== C4B63_14g159, Immunodominant antigen in Trypanosoma cruzi ==

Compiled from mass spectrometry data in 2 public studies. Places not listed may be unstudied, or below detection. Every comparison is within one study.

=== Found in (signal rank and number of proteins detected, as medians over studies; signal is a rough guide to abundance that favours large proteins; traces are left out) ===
- trypomastigotes | no. 1100 of 2300 (1 study)
- cultured cells | no. 1500 of 3200 (1 study)

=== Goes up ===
- metacyclic trypomastigotes vs epimastigotes — Trypanosoma cruzi Sylvio X10 metacyclic trypomastigotes purified from culture vs Trypanosoma cruzi Sylvio X10 epimastigotes from axenic culture — 3.2x (n=4)